ypt7 (Ypt/Rab-type GTPase ypt7) in Schizosaccharomyces pombe

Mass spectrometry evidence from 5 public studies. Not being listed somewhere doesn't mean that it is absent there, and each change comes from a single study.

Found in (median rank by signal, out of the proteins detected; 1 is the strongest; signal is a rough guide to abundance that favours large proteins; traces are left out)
cultured cells [#970 of 2400 (3 studies, 790 to 1000)]

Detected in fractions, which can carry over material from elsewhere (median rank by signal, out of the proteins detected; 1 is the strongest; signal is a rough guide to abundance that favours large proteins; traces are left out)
cultured cells, culture medium [#760 of 2800 (1 study)]

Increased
Schizosaccharomyces pombe whole-cell lysates; phosphate-free medium for 4 h vs before starvation: 1.3×
Schizosaccharomyces pombe whole-cell lysates; phosphate-free medium for 8 h vs before starvation: 1.3×